== Staphylococcus aureus SAOUHSC_02802, Fibronectin binding protein B, putative ==

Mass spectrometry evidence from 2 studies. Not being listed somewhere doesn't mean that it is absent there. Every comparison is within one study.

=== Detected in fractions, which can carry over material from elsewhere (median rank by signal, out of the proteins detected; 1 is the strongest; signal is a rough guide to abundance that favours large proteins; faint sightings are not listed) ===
cultured cells, cell surface | #54 of 750 (1 study)

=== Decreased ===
monensin-resistant mutant 2 vs susceptible parent strain — Staphylococcus aureus USA300 JE2 strains grown in Mueller-Hinton broth — 1.3× (n=2)
monensin-resistant mutant 3 vs susceptible parent strain — Staphylococcus aureus USA300 JE2 strains grown in Mueller-Hinton broth — 1.5× (n=2)
monensin-resistant mutant 4 vs susceptible parent strain — Staphylococcus aureus USA300 JE2 strains grown in Mueller-Hinton broth — 1.4× (n=2)